**Homo sapiens Signal peptide peptidase-like 2C (SPPL2C) [Q8IUH8]**

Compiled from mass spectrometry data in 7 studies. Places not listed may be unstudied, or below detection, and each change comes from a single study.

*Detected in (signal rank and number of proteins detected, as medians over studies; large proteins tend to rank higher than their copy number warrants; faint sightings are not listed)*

• ovarian tumor — #1500 of 8900 (1 study)
• sperm — #2300 of 5000 (4 studies, 1700 to 2900)

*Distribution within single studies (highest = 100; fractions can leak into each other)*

• SNU-387 cells 100, SNU-182 cells 66, Hep3B cells 48, PH5CH hepatocytes 45, down to HepG2 cells 20
• SNU-387 cells 100, SNU-182 cells 65, PH5CH-LTm cells 54, Hep3B cells 48, down to HepG2 cells 20

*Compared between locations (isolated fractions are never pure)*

• HepG2 cells vs PH5CH hepatocytes, in Homo sapiens: 2.2-fold lower (n=3)